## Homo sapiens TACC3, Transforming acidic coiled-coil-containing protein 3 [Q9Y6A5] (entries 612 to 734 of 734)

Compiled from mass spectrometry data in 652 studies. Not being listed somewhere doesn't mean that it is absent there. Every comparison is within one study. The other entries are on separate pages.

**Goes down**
- 100 mM ethanol for 48 h vs untreated [human VL-17A cells (HepG2 derivative overexpressing alcohol dehydrogenase and CYP2E1)]: 2.2-fold (n=5)

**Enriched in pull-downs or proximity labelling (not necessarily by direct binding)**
- IL-12alpha co-IP vs empty vector, both UV-irradiated [co-immunoprecipitates from transfected human cells]: 3.3-fold (n=3)
- IL-23alpha co-IP vs empty vector, both UV-irradiated [co-immunoprecipitates from transfected human cells]: 3.9-fold (n=3)
- BirA*-GR pull-down vs BirA* alone, both vehicle-treated [BioID streptavidin pull-downs of BirA*-GR from human Flp-In T-REx 293 cells vs streptavidin pull-downs of BirA* control from human Flp-In T-REx 293 cells]: 17-fold (n=2)
- FLAG-TurboID-UPF1 vs FLAG-TurboID alone, in SMG7 knockout cells [streptavidin pull-downs of biotinylated proteins from human Flp-In T-REx 293 cells expressing FLAG-TurboID constructs]: quantified only in UPF1 SMG7 KO (n=3)
- FLAG-TurboID-UPF1 vs FLAG-TurboID alone, in SMG7 knockout cells with SMG5 knockdown [streptavidin pull-downs of biotinylated proteins from human Flp-In T-REx 293 cells expressing FLAG-TurboID constructs]: quantified only in UPF1 KO+SMG5 KD (n=3)
- anti-TOMM20 antibody vs control IgG [antibody-guided proximity-labeling pull-downs from human HEK293T cells]: 4.7-fold (n=3)
- BirA*-LSD1 pull-down vs BirA*-NLS [streptavidin pull-downs from human HEK293T cells transiently expressing BirA* fusion proteins]: 2.5-fold (n=3)
- HDAC1-BirA* pull-down vs BirA*-NLS [streptavidin pull-downs from human HEK293T cells transiently expressing BirA* fusion proteins]: 3.4-fold (n=3)
- BirA*-CoREST1 pull-down vs BirA*-NLS [streptavidin pull-downs from human HEK293T cells transiently expressing BirA* fusion proteins]: 2.1-fold (n=3)
- APEX2-SEC13 vs APEX2 alone, in TECPR2 mutant cells [human 293T cells expressing APEX2 alone or APEX2-tagged ER exit site components]: quantified only in MUT SEC13 (n=4)
- APEX2-SEC24A vs APEX2 alone, in TECPR2 mutant cells [human 293T cells expressing APEX2 alone or APEX2-tagged ER exit site components]: quantified only in MUT SEC24A (n=4)
- APEX2-SEC31A vs APEX2 alone, in TECPR2 mutant cells [human 293T cells expressing APEX2 alone or APEX2-tagged ER exit site components]: quantified only in MUT SEC31A (n=4)
- APEX2-HspB2 with equimolar HspB3 vs APEX2-NLS control [streptavidin pull-downs of biotinylated proteins from human HEK293T cells]: 3.6-fold (n=2)
- BioID2-LRRK2 pull-down vs BioID2 tag alone [BioID2 streptavidin pull-downs from human HEK293T cells]: 5.6-fold (n=9)

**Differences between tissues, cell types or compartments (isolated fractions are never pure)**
- cancer-associated fibroblasts vs cancer cell lines [Homo sapiens]: 3.2-fold lower (n=3)
- nucleus vs cytosol, resting cells [Homo sapiens CD4+ T cells]: 5.6-fold lower (n=3)
- membrane/organelle fraction vs cytosol, resting cells [Homo sapiens CD4+ T cells]: 3.5-fold lower (n=3)
- fibroblasts vs iPSCs [Homo sapiens]: 3.7-fold lower (n=3)
- foreskin fibroblasts vs H9 embryonic stem cells [Homo sapiens]: 2.4-fold lower (n=3)
- foreskin fibroblasts vs HS980 embryonic stem cells [Homo sapiens]: 2.7-fold lower (n=3)
- immortalized HCMEC/D3 cells vs primary HBMVEC [Homo sapiens]: 2.8-fold higher (n=3)
- microsomes vs cell lysate [human HEK293T cells expressing cleavable epitope-tagged REEP5]: 1.3-fold lower (n=3)
- microsomes vs cell lysate [human HEK293T cells expressing cleavable epitope-tagged SEC61b]: 1.3-fold lower (n=3)
- HepG2 cells vs PH5CH hepatocytes [Homo sapiens]: 11-fold lower (n=3)
- HT-29 cells vs iPSCs [Homo sapiens]: 1.4-fold lower (n=3)
- HUVECs vs iPSCs [Homo sapiens]: quantified only in iPSC (n=3)
- hiPS cells vs HEK293 cells, both carrying inducible KRAB-dCas9 [Homo sapiens]: 3.2-fold higher (n=3)
- 100,000 g pellet vs 10,000 g pellet [extracellular vesicles from conditioned medium of human Jurkat cells]: 2-fold lower (n=3)
- nucleus vs whole cell input [human neural stem cells]: 3.1-fold lower (n=4)
- nucleus vs cytosol [human neural stem cells]: 4.1-fold lower (n=4)
- PC3 vs 22RV1 cells, both vehicle controls in full medium [Homo sapiens]: 2.9-fold lower (n=2)
- RKO cells vs iPSCs [Homo sapiens]: 1.9-fold lower (n=3)

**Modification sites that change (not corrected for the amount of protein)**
- S175 phosphorylation (Q9Y6A5): CRP-XL (10 µg/ml, 5 min) vs resting [washed blood platelets from healthy adult volunteers]: 1.4-fold lower (n=5)
- S175 phosphorylation (Q9Y6A5): cisplatin for 24 h vs untreated, V5-CT45 cells [human OVCAR5 ovarian cancer cells]: 1.6-fold lower (n=4)
- S177 phosphorylation (Q9Y6A5): CRP-XL (10 µg/ml, 5 min) vs resting [washed blood platelets from healthy adult volunteers]: 1.4-fold lower (n=5)
- S177 phosphorylation (Q9Y6A5): cisplatin for 24 h vs untreated, V5-CT45 cells [human OVCAR5 ovarian cancer cells]: 1.7-fold lower (n=4)
- S177 phosphorylation (Q9Y6A5): MRTX1257 (72 h) vs DMSO [human SW837 colorectal cancer cells]: 1.7-fold lower (n=4)
- S25 phosphorylation (Q9Y6A5): MRTX1257 (24 h) vs DMSO [human MIA PaCa-2 pancreatic cancer cells]: 1.3-fold lower (n=4)
- S25 phosphorylation (Q9Y6A5): MRTX1257 (72 h) vs DMSO [human SW837 colorectal cancer cells]: 1.7-fold lower (n=4)
- S250 phosphorylation (Q9Y6A5): 10% serum (10 min) vs untreated [human cardiac myocytes (HCM) in culture]: 2.6-fold lower (n=4)
- S250 phosphorylation (Q9Y6A5): MRTX1257 (24 h) vs DMSO [human MIA PaCa-2 pancreatic cancer cells]: 1.5-fold lower (n=4)
- S250 phosphorylation (Q9Y6A5): cisplatin for 24 h vs untreated, V5-CT45 cells [human OVCAR5 ovarian cancer cells]: 2.2-fold lower (n=4)
- S250 phosphorylation (Q9Y6A5): DYRK1B-SFB overexpression (doxycycline, 36 h) vs DYRK1B control line [human RPE1 epithelial cells]: 1.5-fold higher (n=2)
- S317 phosphorylation (Q9Y6A5): CRP-XL (10 µg/ml, 5 min) vs resting [washed blood platelets from healthy adult volunteers]: 1.3-fold lower (n=5)
- S317 phosphorylation (Q9Y6A5): Salmonella infection (30 min) vs uninfected [human HCT116 cells]: 2.4-fold higher (n=3)
- S317 phosphorylation (Q9Y6A5): Salmonella infection (2 h) vs uninfected [human HCT116 cells]: 2.6-fold higher (n=3)
- S317 phosphorylation (Q9Y6A5): DYRK1A(WT)-SFB overexpression vs parental [human RPE-1 retinal pigment epithelial cells]: 2.4-fold lower (n=4)
- S317 phosphorylation (Q9Y6A5): kinase-dead DYRK1A(K188R)-SFB vs wild-type DYRK1A-SFB overexpression [human RPE-1 retinal pigment epithelial cells]: 2.3-fold higher (n=4)
- S317 phosphorylation (Q9Y6A5): LB-100 (4 µM, 12 h) vs untreated [human SW-480 colorectal adenocarcinoma cells]: 2.4-fold higher (n=4)
- S317 phosphorylation (Q9Y6A5): 10 µM ALGERNON (72 h) vs untreated [human U251 glioblastoma cells]: 1.9-fold higher (n=4)
- S39 phosphorylation (Q9Y6A5): 30 min anti-IgM stimulation vs unstimulated, both with DMSO solvent [human BL-2 Burkitt lymphoma cells]: 1.7-fold higher (n=2)
- S39 phosphorylation (Q9Y6A5): Salmonella infection (30 min) vs uninfected [human HCT116 cells]: 2.8-fold higher (n=3)
- S39 phosphorylation (Q9Y6A5): Salmonella infection for 2 h vs 30 min [human HCT116 cells]: 1.7-fold lower (n=3)
- S402 phosphorylation (Q9Y6A5): MRTX1257 (24 h) vs DMSO [human SW837 colorectal cancer cells]: 1.5-fold lower (n=4)
- S434 phosphorylation (Q9Y6A5): 30 min anti-IgM stimulation vs unstimulated, both with DMSO solvent [human BL-2 Burkitt lymphoma cells]: 1.9-fold higher (n=2)
- S434 phosphorylation (Q9Y6A5): MRTX1257 (24 h) vs DMSO [human NCI-H358 lung cancer cells]: 2.1-fold lower (n=4)
- S434 phosphorylation (Q9Y6A5): activation for 6 h vs unstimulated [human Jurkat T cells]: 2.3-fold higher (n=3)
- S434 phosphorylation (Q9Y6A5): MRTX1257 (24 h) vs DMSO [human MIA PaCa-2 pancreatic cancer cells]: 1.9-fold lower (n=4)
- S434 phosphorylation (Q9Y6A5): cisplatin for 24 h vs untreated, V5 control cells [human OVCAR5 ovarian cancer cells]: 2.1-fold higher (n=4)
- S434 phosphorylation (Q9Y6A5): copanlisib plus subasumstat (24 h) vs vehicle control (24 h) [human pancreatic ductal adenocarcinoma cells]: 1.6-fold lower (n=3)
- S434 phosphorylation (Q9Y6A5): DYRK1A(WT)-SFB overexpression vs parental [human RPE-1 retinal pigment epithelial cells]: 3.8-fold lower (n=4)
- S434 phosphorylation (Q9Y6A5): kinase-dead DYRK1A(K188R)-SFB vs wild-type DYRK1A-SFB overexpression [human RPE-1 retinal pigment epithelial cells]: 3.7-fold higher (n=4)
- S434 phosphorylation (Q9Y6A5): 4 days vs 0 min of differentiation [human pluripotent stem cells differentiating into cerebral organoids]: 1.6-fold lower (n=4)
- S434 phosphorylation (Q9Y6A5): 8 days vs 0 min of differentiation [human pluripotent stem cells differentiating into cerebral organoids]: 1.6-fold lower (n=4)
- S434 phosphorylation (Q9Y6A5): LB-100 (4 µM, 12 h) vs untreated [human SW-480 colorectal adenocarcinoma cells]: 1.7-fold higher (n=4)
- S434 phosphorylation (Q9Y6A5): MRTX1257 (24 h) vs DMSO [human SW837 colorectal cancer cells]: 1.3-fold lower (n=4)
- S434 phosphorylation (Q9Y6A5): MRTX1257 (72 h) vs DMSO [human SW837 colorectal cancer cells]: 1.5-fold lower (n=4)
- S434 phosphorylation (Q9Y6A5): lipid-tethered Siglec-9 glycopolypeptide vs vehicle, both with LPS for 5 min [CMAS knockout THP-1 macrophages stimulated with LPS]: 2.1-fold higher (n=3)
- S434 phosphorylation (Q9Y6A5): 10 µM ALGERNON (72 h) vs untreated [human U251 glioblastoma cells]: 2.3-fold higher (n=4)
- S558 phosphorylation (Q9Y6A5): 30 min anti-IgM stimulation vs unstimulated, both with DMSO solvent [human BL-2 Burkitt lymphoma cells]: 1.7-fold lower (n=2)
- S558 phosphorylation (Q9Y6A5): prostaglandin E2 vs untreated [human primary CD8+ T cells]: 2.5-fold higher (n=5)
- S558 phosphorylation (Q9Y6A5): Salmonella infection for 2 h vs 30 min [human HCT116 cells]: 1.8-fold lower (n=3)
- S558 phosphorylation (Q9Y6A5): activation for 18 h vs unstimulated [human Jurkat T cells]: 1.6-fold higher (n=3)
- S558 phosphorylation (Q9Y6A5): z-VAD-FMK added to carfilzomib vs carfilzomib alone [human MM.1S multiple myeloma cells]: 4-fold higher (n=3)
- S558 phosphorylation (Q9Y6A5): vvDD-IL2 vaccinia virus infection vs mock [human PANC-1 pancreatic carcinoma cells]: 3.6-fold lower (n=4)
- S558 phosphorylation (Q9Y6A5): okadaic acid vs untreated [human retinal pigment epithelial cells]: 1.5-fold higher (n=3)
- S570 phosphorylation (Q9Y6A5): HBSS starvation (1 h) vs fed DMEM [human A549 cells]: 2.3-fold lower (n=6)
- S71 phosphorylation (Q9Y6A5): 30 min anti-IgM stimulation vs unstimulated, both with DMSO solvent [human BL-2 Burkitt lymphoma cells]: 1.6-fold higher (n=2)
- S71 phosphorylation (Q9Y6A5): 10% serum (10 min) vs untreated [human BT-474 cells]: 1.7-fold higher (n=4)
- S71 phosphorylation (Q9Y6A5): 10% serum (10 min) vs untreated [human DLD-1 cells]: 2-fold higher (n=4)
- S71 phosphorylation (Q9Y6A5): MRTX1257 (24 h) vs DMSO [human NCI-H358 lung cancer cells]: 1.6-fold lower (n=4)
- S71 phosphorylation (Q9Y6A5): 10% serum (10 min) vs untreated [human HaCaT cells]: 1.6-fold higher (n=4)
- S71 phosphorylation (Q9Y6A5): Salmonella infection (30 min) vs uninfected [human HCT116 cells]: 2.1-fold higher (n=3)
- S71 phosphorylation (Q9Y6A5): 18 nM carfilzomib (24 h) vs DMSO [human MM.1S multiple myeloma cells]: 5-fold lower (n=3)
- S71 phosphorylation (Q9Y6A5): cisplatin for 24 h vs untreated, V5 control cells [human OVCAR5 ovarian cancer cells]: quantified only in V5 untreated (n=4)
- S71 phosphorylation (Q9Y6A5): USP7 inhibitor (2 h) vs untreated [human retinal pigment epithelial cells]: 1.5-fold higher (n=3)
- S71 phosphorylation (Q9Y6A5): USP7 inhibitor (4 h) vs untreated [human retinal pigment epithelial cells]: 1.4-fold higher (n=2)
- S71 phosphorylation (Q9Y6A5): okadaic acid vs untreated [human retinal pigment epithelial cells]: 2.8-fold higher (n=3)
- S71 phosphorylation (Q9Y6A5): DYRK1B-SFB overexpression (doxycycline, 36 h) vs DYRK1B control line [human RPE1 epithelial cells]: 2.8-fold lower (n=2)
- S71 phosphorylation (Q9Y6A5): DYRK1A(WT)-SFB overexpression vs parental [human RPE-1 retinal pigment epithelial cells]: 3.9-fold lower (n=4)
- S71 phosphorylation (Q9Y6A5): kinase-dead DYRK1A(K188R)-SFB vs wild-type DYRK1A-SFB overexpression [human RPE-1 retinal pigment epithelial cells]: 4.4-fold higher (n=4)
- S71 phosphorylation (Q9Y6A5): SCF (8 min) vs untreated [human skin-derived mast cells cultured from skin]: 3-fold higher (n=3)
- S71 phosphorylation (Q9Y6A5): SCF (30 min) vs untreated [human skin-derived mast cells cultured from skin]: 4-fold higher (n=3)
- S71 phosphorylation (Q9Y6A5): SCF (8 min) vs untreated [human skin-derived mast cells cultured from foreskin tissue]: 3-fold higher (n=3)
- S71 phosphorylation (Q9Y6A5): SCF (30 min) vs untreated [human skin-derived mast cells cultured from foreskin tissue]: 4-fold higher (n=3)
- S71 phosphorylation (Q9Y6A5): 4 days vs 0 min of differentiation [human pluripotent stem cells differentiating into cerebral organoids]: 1.6-fold lower (n=4)
- S71 phosphorylation (Q9Y6A5): 8 days vs 0 min of differentiation [human pluripotent stem cells differentiating into cerebral organoids]: 1.7-fold lower (n=4)
- S71 phosphorylation (Q9Y6A5): LB-100 (4 µM, 12 h) vs untreated [human SW-480 colorectal adenocarcinoma cells]: 3-fold higher (n=4)
- S71 phosphorylation (Q9Y6A5): MRTX1257 (72 h) vs DMSO [human SW837 colorectal cancer cells]: 1.3-fold lower (n=4)
- S71 phosphorylation (Q9Y6A5): 10 µM ALGERNON (72 h) vs untreated [human U251 glioblastoma cells]: 2.3-fold higher (n=4)
- S717 phosphorylation (Q9Y6A5): 30 min anti-IgM stimulation vs unstimulated, both with DMSO solvent [human BL-2 Burkitt lymphoma cells]: 1.9-fold higher (n=2)
- S73 phosphorylation (Q9Y6A5): 30 min anti-IgM stimulation vs unstimulated, both with DMSO solvent [human BL-2 Burkitt lymphoma cells]: 1.5-fold higher (n=2)
- S73 phosphorylation (Q9Y6A5): DYRK1A(WT)-SFB overexpression vs parental [human RPE-1 retinal pigment epithelial cells]: 3.5-fold lower (n=4)
- S73 phosphorylation (Q9Y6A5): kinase-dead DYRK1A(K188R)-SFB vs wild-type DYRK1A-SFB overexpression [human RPE-1 retinal pigment epithelial cells]: 4-fold higher (n=4)
- T216 phosphorylation (Q9Y6A5): MRTX1257 (24 h) vs DMSO [human NCI-H358 lung cancer cells]: 1.4-fold lower (n=4)
- T216 phosphorylation (Q9Y6A5): additional 10% serum (10 min) vs untreated [human SU-DHL-4 cells]: 36-fold lower (n=4)
- T228 phosphorylation (Q9Y6A5): 30 min anti-IgM stimulation vs unstimulated, both with DMSO solvent [human BL-2 Burkitt lymphoma cells]: 2.4-fold higher (n=2)
- T315 phosphorylation (Q9Y6A5): Salmonella infection (30 min) vs uninfected [human HCT116 cells]: 1.9-fold higher (n=3)
- T315 phosphorylation (Q9Y6A5): Salmonella infection (2 h) vs uninfected [human HCT116 cells]: 2.1-fold higher (n=3)
- T481 phosphorylation (Q9Y6A5): 10% serum (10 min) vs untreated [human BT-474 cells]: 3.8-fold higher (n=4)
- T59 phosphorylation (Q9Y6A5): 30 min anti-IgM stimulation vs unstimulated, both with DMSO solvent [human BL-2 Burkitt lymphoma cells]: 1.9-fold lower (n=2)
- T59 phosphorylation (Q9Y6A5): MRTX1257 (24 h) vs DMSO [human MIA PaCa-2 pancreatic cancer cells]: 1.5-fold lower (n=4)
- T59 phosphorylation (Q9Y6A5): 4 days vs 0 min of differentiation [human pluripotent stem cells differentiating into cerebral organoids]: 1.4-fold lower (n=4)
- T59 phosphorylation (Q9Y6A5): 8 days vs 0 min of differentiation [human pluripotent stem cells differentiating into cerebral organoids]: 1.3-fold lower (n=4)
- T59 phosphorylation (Q9Y6A5): LB-100 (4 µM, 12 h) vs untreated [human SW-480 colorectal adenocarcinoma cells]: 5.4-fold higher (n=4)
- T590 phosphorylation (Q9Y6A5): 10% serum (10 min) vs untreated [human BT-474 cells]: 2.8-fold higher (n=4)
- T590 phosphorylation (Q9Y6A5): 10% serum (10 min) vs untreated [human cardiac myocytes (HCM) in culture]: 2.6-fold higher (n=4)
- T590 phosphorylation (Q9Y6A5): 10% serum (10 min) vs untreated [human HaCaT cells]: 5.8-fold higher (n=4)
- T590 phosphorylation (Q9Y6A5): Salmonella infection (30 min) vs uninfected [human HCT116 cells]: 3.9-fold higher (n=3)
- T590 phosphorylation (Q9Y6A5): Salmonella infection (2 h) vs uninfected [human HCT116 cells]: 2.6-fold higher (n=3)
- T590 phosphorylation (Q9Y6A5): Salmonella infection for 2 h vs 30 min [human HCT116 cells]: 1.6-fold lower (n=3)
- T590 phosphorylation (Q9Y6A5): 10% serum (10 min) vs untreated [human ML-1 cells]: 5.4-fold higher (n=4)